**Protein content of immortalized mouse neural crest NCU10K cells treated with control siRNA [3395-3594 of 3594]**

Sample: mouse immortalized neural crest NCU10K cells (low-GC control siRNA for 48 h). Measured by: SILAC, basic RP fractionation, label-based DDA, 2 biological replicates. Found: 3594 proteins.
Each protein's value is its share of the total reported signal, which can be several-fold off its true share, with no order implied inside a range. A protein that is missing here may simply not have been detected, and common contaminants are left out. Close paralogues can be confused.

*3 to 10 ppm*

| gene | accession | description |
| --- | --- | --- |
| Akap1 | O08715 | A-kinase anchor protein 1, mitochondrial |
| Akap9 | Q70FJ1 | A-kinase anchor protein 9 |
| Atg7 | Q9D906 | Ubiquitin-like modifier-activating enzyme ATG7 |
| Atp2c1 | Q80XR2 | Calcium-transporting ATPase type 2C member 1 |
| Bms1 | Q6PGF5 | BMS1 homolog, ribosome assembly protein (Yeast) |
| Btaf1 | E9QAE3 | B-TFIID TATA-box binding protein associated factor 1 |
| Carnmt1 | Q80UY1 | Carnosine N-methyltransferase |
| Col4a1 | P02463 | Collagen alpha-1(IV) chain |
| Crebbp/Ep300 | P45481 | Histone lysine acetyltransferase CREBBP |
| Cryzl1 | Q921W4 | Quinone oxidoreductase-like protein 1 |
| Dhrs13 | Q5SS80 | Dehydrogenase/reductase SDR family member 13 |
| Diaph1 | O08808 | Protein diaphanous homolog 1 |
| Exosc3 | Q7TQK4 | Exosome complex component RRP40 |
| Gpr89 | Q8BS95 | Golgi pH regulator |
| Hal | P35492 | Histidine ammonia-lyase |
| Hars2 | Q99KK9 | Histidine--tRNA ligase, mitochondrial |
| Hddc2 | Q3SXD3 | 5'-deoxynucleotidase HDDC2 |
| Kif3a | P28741 | Kinesin-like protein KIF3A |
| Kntc1 | Q8C3Y4 | Kinetochore-associated protein 1 |
| Man2c1 | Q91W89 | Alpha-mannosidase 2C1 |
| Marcksl1 | P28667 | MARCKS-related protein |
| Med15 | Q924H2 | Mediator of RNA polymerase II transcription subunit 15 |
| Mtatp8 | P03930 | ATP synthase F(0) complex subunit 8 |
| Nipbl | Q6KCD5 | Nipped-B-like protein |
| Nol9 | Q3TZX8 | Polynucleotide 5'-hydroxyl-kinase NOL9 |
| Pard3 | Q99NH2 | Partitioning defective 3 homolog |
| Rbm6 | S4R1W5 | RNA binding motif protein 6 |
| Shq1 | Q7TMX5 | Protein SHQ1 homolog |
| Snx15 | Q91WE1 | Sorting nexin-15 |
| Strip1 | Q8C079 | Striatin-interacting protein 1 |
| Tmem106b | Q80X71 | Transmembrane protein 106B |
| Trip4 | Q9QXN3 | Activating signal cointegrator 1 |
| Uprt | B1AVZ0 | Uracil phosphoribosyltransferase homolog |
| Use1 | Q9CQ56 | Vesicle transport protein USE1 |

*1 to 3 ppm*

| gene | accession | description |
| --- | --- | --- |
| Aasdhppt | Q9CQF6 | L-aminoadipate-semialdehyde dehydrogenase-phosphopantetheinyl transferase |
| Abcb10 | Q9JI39 | ATP-binding cassette sub-family B member 10, mitochondrial |
| Acsf3 | Q3URE1 | Malonate--CoA ligase ACSF3, mitochondrial |
| Agap3 | Q8VHH5 | Arf-GAP with GTPase, ANK repeat and PH domain-containing protein 3 |
| Ankhd1 | E9PUR0 | Ankyrin repeat and KH domain containing 1 |
| Ankrd52 | Q8BTI7 | Serine/threonine-protein phosphatase 6 regulatory ankyrin repeat subunit C |
| Antxr2 | Q6DFX2 | Anthrax toxin receptor 2 |
| Arap1 | Q4LDD4 | Arf-GAP with Rho-GAP domain, ANK repeat and PH domain-containing protein 1 |
| Arfip2 | Q8K221 | Arfaptin-2 |
| Arhgap35 | Q91YM2 | Rho GTPase-activating protein 35 |
| Arln | Q99M08 | Sarcoplasmic/endoplasmic reticulum calcium ATPase regulator ARLN |
| B3galt6 | Q91Z92 | Beta-1,3-galactosyltransferase 6 |
| Becn1 | O88597 | Beclin-1 |
| Bloc1s1 | O55102 | Biogenesis of lysosome-related organelles complex 1 subunit 1 |
| Bod1l | E9Q6J5 | Biorientation of chromosomes in cell division protein 1-like 1 |
| Bpgm | P15327 | Bisphosphoglycerate mutase |
| Casp6 | O08738 | Caspase-6 |
| Cavin1 | O54724 | Caveolae-associated protein 1 |
| Cbr4 | Q91VT4 | 3-oxoacyl-[acyl-carrier-protein] reductase |
| Ccdc91 | Q9D8L5 | Coiled-coil domain-containing protein 91 |
| Cdc27 | A2A6Q5 | Cell division cycle protein 27 homolog |
| Cdc40 | Q9DC48 | Pre-mRNA-processing factor 17 |
| Cdc73 | Q8JZM7 | Parafibromin |
| Cdh13 | Q9WTR5 | Cadherin-13 |
| Cdk12 | Q14AX6 | Cyclin-dependent kinase 12 |
| Cebpz | P53569 | CCAAT/enhancer-binding protein zeta |
| Chmp2b | Q8BJF9 | Charged multivesicular body protein 2b |
| Cit | P49025 | Citron Rho-interacting kinase |
| Cnnm3 | Q32NY4 | Metal transporter CNNM3 |
| Coa7 | Q921H9 | Cytochrome c oxidase assembly factor 7 |
| Cog1 | Q9Z160 | Conserved oligomeric Golgi complex subunit 1 |
| Cog6 | Q8R3I3 | Conserved oligomeric Golgi complex subunit 6 |
| Ctps2 | P70303 | CTP synthase 2 |
| Dcaf13 | Q6PAC3 | DDB1- and CUL4-associated factor 13 |
| Dimt1 | Q9D0D4 | Dimethyladenosine transferase |
| Dnaaf10 | Q8BGF3 | Dynein axonemal assembly factor 10 |
| Dnajc5 | P60904 | DnaJ homolog subfamily C member 5 |
| Dnmt3a | O88508 | DNA (cytosine-5)-methyltransferase 3A |
| Dock8 | Q8C147 | Dedicator of cytokinesis protein 8 |
| Dph1 | Q5NCQ5 | 2-(3-amino-3-carboxypropyl)histidine synthase subunit 1 |
| Dpy19l1 | A6X919 | Protein C-mannosyl-transferase DPY19L1 |
| Ears2 | Q9CXJ1 | Nondiscriminating glutamyl-tRNA synthetase EARS2, mitochondrial |
| Eefsec | Q9JHW4 | Selenocysteine-specific elongation factor |
| Eif4g3 | Q80XI3 | Eukaryotic translation initiation factor 4 gamma 3 |
| Elp3 | Q9CZX0 | Elongator complex protein 3 |
| Exoc2 | Q9D4H1 | Exocyst complex component 2 |
| F3 | P20352 | Tissue factor |
| Fbxo4 | Q8CHQ0 | F-box only protein 4 |
| Fndc3c1 | Q6DFV6 | Fibronectin type III domain containing protein 3C1 |
| Fyco1 | Q8VDC1 | FYVE and coiled-coil domain-containing protein 1 |
| Garre1 | Q8C5X1 | Granule associated Rac and RHOG effector 1 |
| Gcdh | Q60759 | Glutaryl-CoA dehydrogenase, mitochondrial |
| Ggact | Q923B0 | Gamma-glutamylaminecyclotransferase |
| Glce | Q9EPS3 | D-glucuronyl C5-epimerase |
| Gnpda2 | Q9CRC9 | Glucosamine-6-phosphate deaminase 2 |
| Gpaa1 | Q9WTK3 | GPI-anchor transamidase component GPAA1 |
| Hdhd3 | Q9CYW4 | Haloacid dehalogenase-like hydrolase domain-containing protein 3 |
| Hectd3 | Q3U487 | E3 ubiquitin-protein ligase HECTD3 |
| Herpud1 | Q9JJK5 | Homocysteine-responsive endoplasmic reticulum-resident ubiquitin-like domain member 1 protein |
| Hgd | O09173 | Homogentisate 1,2-dioxygenase |
| Homer3 | Q99JP6 | Homer protein homolog 3 |
| Igfbp4 | P47879 | Insulin-like growth factor-binding protein 4 |
| Ints5 | Q8CHT3 | Integrator complex subunit 5 |
| Iqsec1 | Q8R0S2 | IQ motif and SEC7 domain-containing protein 1 |
| Jup | Q02257 | Junction plakoglobin |
| Kif21a | Q9QXL2 | Kinesin-like protein KIF21A |
| Kif23 | E9Q5G3 | Kinesin-like protein KIF23 |
| Kif4 | P33174 | Chromosome-associated kinesin KIF4 |
| Klf13 | Q9JJZ6 | Krueppel-like factor 13 |
| Ldlr | P35951 | Low-density lipoprotein receptor |
| Lgr4 | A2ARI4 | Leucine-rich repeat-containing G-protein coupled receptor 4 |
| Lrba | E9Q3Y4 | Lipopolysaccharide-responsive and beige-like anchor protein |
| Maged2 | Q9ER67 | Melanoma-associated antigen D1 |
| Mars2 | Q499X9 | Methionine--tRNA ligase, mitochondrial |
| Mcam | Q8R2Y2 | Cell surface glycoprotein MUC18 |
| Mdn1 | A2ANY6 | Midasin |
| Mettl21A | Q9CQL0 | Protein N-lysine methyltransferase METTL21A |
| Mgat2 | Q921V5 | Alpha-1,6-mannosyl-glycoprotein 2-beta-N-acetylglucosaminyltransferase |
| Mtmr3 | Q8K296 | Phosphatidylinositol-3,5-bisphosphate 3-phosphatase MTMR3 |
| Mzt2 | Q9CQ25 | Mitotic-spindle organizing protein 2 |
| Ncbp3 | Q8BZR9 | Nuclear cap-binding protein subunit 3 |
| Ndufaf3 | Q9JKL4 | NADH dehydrogenase [ubiquinone] 1 alpha subcomplex assembly factor 3 |
| Neo1 | P97798 | Neogenin |
| Nid1 | P10493 | Nidogen-1 |
| Nt5dc3 | Q3UHB1 | 5'-nucleotidase domain-containing protein 3 |
| Nubpl | Q9CWD8 | Iron-sulfur cluster transfer protein NUBPL |
| Nudcd3 | Q8R1N4 | NudC domain-containing protein 3 |
| Nudt16 | Q6P3D0 | U8 snoRNA-decapping enzyme |
| Nudt16l1 | Q8VHN8 | Tudor-interacting repair regulator protein |
| Ogfod3 | Q9D136 | 2-oxoglutarate and iron-dependent oxygenase domain-containing protein 3 |
| Pcbp3 | P57722 | Poly(rC)-binding protein 3 |
| Pdf | S4R2K0 | Peptide deformylase, mitochondrial |
| Pdp1 | Q3UV70 | [Pyruvate dehydrogenase [acetyl-transferring]]-phosphatase 1, mitochondrial |
| Phactr4 | Q501J7 | Phosphatase and actin regulator 4 |
| Pik3r4 | Q8VD65 | Phosphoinositide 3-kinase regulatory subunit 4 |
| Pip5k1a/Pip5k1c | P70182 | Phosphatidylinositol 4-phosphate 5-kinase type-1 alpha |
| Plcb3 | P51432 | 1-phosphatidylinositol 4,5-bisphosphate phosphodiesterase beta-3 |
| Plk1 | Q07832 | Serine/threonine-protein kinase PLK1 |
| Plxnb1 | Q8CJH3 | Plexin-B1 |
| Pold2 | O35654 | DNA polymerase delta subunit 2 |
| Polr1b | P70700 | DNA-directed RNA polymerase I subunit RPA2 |
| Polr1e | Q8K202 | DNA-directed RNA polymerase I subunit RPA49 |
| Ppp1r10 | Q80W00 | Serine/threonine-protein phosphatase 1 regulatory subunit 10 |
| Pptc7 | Q6NVE9 | Protein phosphatase PTC7 homolog |
| Prmt7 | Q922X9 | Protein arginine N-methyltransferase 7 |
| Ptpn9 | O35239 | Tyrosine-protein phosphatase non-receptor type 9 |
| Rab3gap2 | Q8BMG7 | Rab3 GTPase-activating protein non-catalytic subunit |
| Rbm19 | Q8R3C6 | Probable RNA-binding protein 19 |
| Rcn3 | Q8BH97 | Reticulocalbin-3 |
| Rfx1 | P48377 | MHC class II regulatory factor RFX1 |
| Rin1 | Q921Q7 | Ras and Rab interactor 1 |
| Ripk1 | Q60855 | Receptor-interacting serine/threonine-protein kinase 1 |
| Rmdn3 | Q3UJU9 | Regulator of microtubule dynamics protein 3 |
| Rps6kb2/Rps6kb1 | Q9Z1M4 | Ribosomal protein S6 kinase beta-2 |
| Rybp | Q8CCI5 | RING1 and YY1-binding protein |
| Sde2 | Q8K1J5 | Splicing regulator SDE2 |
| Slc11a2 | P49282 | Natural resistance-associated macrophage protein 2 |
| Slc30a6 | Q8BJM5 | Zinc transporter 6 |
| Slc35e1 | Q8CD26 | Solute carrier family 35 member E1 |
| Smad4 | P97471 | Mothers against decapentaplegic homolog 4 |
| Stx18 | Q8VDS8 | Syntaxin-18 |
| Sumf1 | Q8R0F3 | Formylglycine-generating enzyme |
| Synm | Q70IV5 | Synemin |
| Tbc1d10a | P58802 | TBC1 domain family member 10A |
| Tcaf2 | Q921K8 | TRPM8 channel-associated factor 2 |
| Tfdp1 | Q08639 | Transcription factor Dp-1 |
| Thoc7 | Q7TMY4 | THO complex subunit 7 homolog |
| Timeless | Q9R1X4 | Protein timeless homolog |
| Timmdc1 | Q8BUY5 | Complex I assembly factor TIMMDC1, mitochondrial |
| Tma16 | Q9CR02 | Translation machinery-associated protein 16 |
| Tmem59 | Q9QY73 | Transmembrane protein 59 |
| Tomm5 | B1AXP6 | Mitochondrial import receptor subunit TOM5 homolog |
| Trappc12 | Q8K2L8 | Trafficking protein particle complex subunit 12 |
| Trappc2l | Q9JME7 | Trafficking protein particle complex subunit 2-like protein |
| Trio | Q0KL02 | Triple functional domain protein |
| Trmt1l | A2RSY6 | tRNA (guanine(27)-N(2))-dimethyltransferase |
| Trmt6 | Q8CE96 | tRNA (adenine(58)-N(1))-methyltransferase non-catalytic subunit TRM6 |
| Tsc22d4 | Q9EQN3 | TSC22 domain family protein 4 |
| Ubqln4 | Q99NB8 | Ubiquilin-4 |
| Ufsp2 | Q99K23 | Ufm1-specific protease 2 |
| Upf3b | Q3ULL6 | UPF3 regulator of nonsense transcripts homolog B (yeast) |
| Usp16 | Q99LG0 | Ubiquitin carboxyl-terminal hydrolase 16 |
| Wdr3 | Q8BHB4 | WD repeat-containing protein 3 |
| Wdr45 | Q91VM3 | WD repeat domain phosphoinositide-interacting protein 4 |
| Wiz | O88286 | Protein Wiz |
| Zeb2 | Q9R0G7 | Zinc finger E-box-binding homeobox 2 |
| Zfpl1 | Q9DB43 | Zinc finger protein-like 1 |
| Zhx2 | Q8C0C0 | Zinc fingers and homeoboxes protein 2 |
| Znf281 | Q99LI5 | Zinc finger protein 281 |
| Znf385a | Q8VD12 | Zinc finger protein 385A |
| Znf830 | Q8R1N0 | Zinc finger protein 830 |

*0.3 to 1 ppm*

| gene | protein id | description |
| --- | --- | --- |
| Acsl3 | Q9CZW4 | Fatty acid CoA ligase Acsl3 |
| Coro7 | Q9D2V7 | Coronin-7 |
| Cracd | Q5PR69 | Capping protein-inhibiting regulator of actin dynamics |
| Crnkl1 | P63154 | Crooked neck-like protein 1 |
| Dcun1d2 | Q8BZJ7 | DCN1-like protein 2 |
| Dhodh | O35435 | Dihydroorotate dehydrogenase (quinone), mitochondrial |
| Ggcx | Q9QYC7 | Vitamin K-dependent gamma-carboxylase |
| Gusb | P12265 | Beta-glucuronidase |
| Itch | Q8C863 | E3 ubiquitin-protein ligase Itchy |
| Mrtfa | Q8K4J6 | Myocardin-related transcription factor A |
| Osbpl11 | Q8CI95 | Oxysterol-binding protein-related protein 11 |
| Sil1 | Q9EPK6 | Nucleotide exchange factor SIL1 |
| Sypl1 | O09117 | Synaptophysin-like protein 1 |
| Tmem126a | Q9D8Y1 | Transmembrane protein 126A |
| Vps33b | P59016 | Vacuolar protein sorting-associated protein 33B |